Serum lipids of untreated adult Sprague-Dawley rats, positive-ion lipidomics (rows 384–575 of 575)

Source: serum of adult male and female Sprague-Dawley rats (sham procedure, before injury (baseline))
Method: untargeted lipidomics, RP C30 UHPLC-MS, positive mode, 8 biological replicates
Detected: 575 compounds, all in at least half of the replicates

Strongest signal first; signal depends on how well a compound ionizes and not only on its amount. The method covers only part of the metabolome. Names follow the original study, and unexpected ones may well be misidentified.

Cer 18:1;O2/16:0
CAR 16:1
CAR 14:1
PE O-38:2
TG 45:0
PC O-31:0
Cer 18:0;O2/23:0
PE O-18:2/22:4
CAR 4:0
TG 44:3
CE 19:2
SM 37:2;O2
LPE 18:3
PE 38:6
LPS 22:4
DG 18:0_22:6
PC O-42:6
DG 16:0_22:6
TG 54:0
PC O-40:1 or PC P-40:0
PE O-18:1/22:5
SM 38:3;O2
Cer 18:1;O2/20:0
PE O-36:2
PS 40:8
SM 36:1;O2
Cer 18:0;O2/22:0
PC 44:12
Cer 18:2;O2/23:0
Cer 18:1;O2/23:1
PE O-18:2/18:1
DG 18:0_20:4
TG 48:6
HexCer 42:0;O4
PE O-34:1
PC O-36:2
TG 42:2
PC 40:0
LPE 18:2
Cer 18:1;O2/18:0
LPS 22:6
HexCer 42:1;O3
SM 39:0;O2
TG 62:11
TG 40:0
LPI 18:0
PA 33:1
PE O-39:3
PC 42:8
LPE 17:0
SM 36:3;O2
LPC 15:1
DG 18:0_18:1
SM 36:0;O2
PE O-17:1/20:4
PC O-37:5
CAR 5:0
Cer 18:0;O2/16:0
PC O-34:3 or PC P-34:2
Cer 18:2;O2/22:0
SM 41:3;O2
Cer 18:1;O2/22:1
TG 43:1
PC O-38:3
PC 44:6
PE 18:0_22:4
PC O-26:1
DG 18:2_20:1
PC 42:5
TG 36:0
CAR 12:0
LPS 22:5
CE 16:1
CAR 20:3;O
Glycerophosphocholine
PC 34:5
DG 16:0_20:4
PC 39:1
TG 46:5
PC 46:7
PC 44:2
TG 53:0
SM 38:4;O2
PA 33:0
SM 35:0;O2
PC O-33:0
CAR 24:0
SM 35:1;O2
PC O-42:3
CAR 14:2
DG 40:5
PS 38:2
TG 43:2
SM 39:2;O2
PC 41:1
PC 29:0
PC 34:2
PC 41:7
CAR 13:0
PE 36:5
CAR 13:1
PC 37:0
TG 45:3
TG 64:6
CAR 17:0
TG 44:4
Cer 18:1;O2/21:0
LPS 20:5
SM 33:2;O2
CAR 24:1
PE O-40:0
Coenzyme Q8
SM 31:0;O2
PC 31:0 or PE 34:1
LPC 21:0
PC 39:3
SM 32:2;O2
PG 40:8
CAR 18:1;O
Cer 18:0;O2/25:0
DG 35:0
PC O-38:0
TG 34:0
PS 40:4
PA 42:5
CAR 20:5
HexCer 40:0;O4
SM 44:2;O2
CAR 12:1
Sphinganine
LPC 18:4
SM 44:4;O2
PC 28:0
CAR 10:0
LPE 20:1
PC 23:0
CAR 10:1
PC 31:2 or PE 34:2
SM 38:0;O2
CAR 16:0;O
CAR 22:0
PE O-18:1/16:0
PE O-16:1/20:3
CAR 20:1;O
PS 38:3
CAR 16:2
PE 44:4
CAR 26:1
CAR 18:3
PE O-39:7
DG 42:7
PS 40:5
CAR 20:4
PS O-36:2
PS 40:6
Cer 44:3;O2
CAR 14:1;O
Sphingosine
PC 37:7 or PE 40:7
TG 36:3
CE 18:0
PE 42:10
DG 41:1
CE 18:3
DG 42:3
CAR 8:0
CAR 19:1
CAR 16:1;O
CAR 6:0
CAR 18:2;O2
PS O-36:3
CAR 14:2;O
DG 38:2
TG 32:0
PA 35:0
Cer 32:0;O2
PS 36:3
SM 33:0;O2
TG 38:0
TG 41:2
CAR 22:1
PC 32:3
TG 43:0
DG 42:6
PI 18:1_20:4
PC 41:3
LacCer 42:2;O2
CAR 14:0;O
CAR 18:1;O2
SM 30:1;O2
CAR 20:2
CAR 18:2;O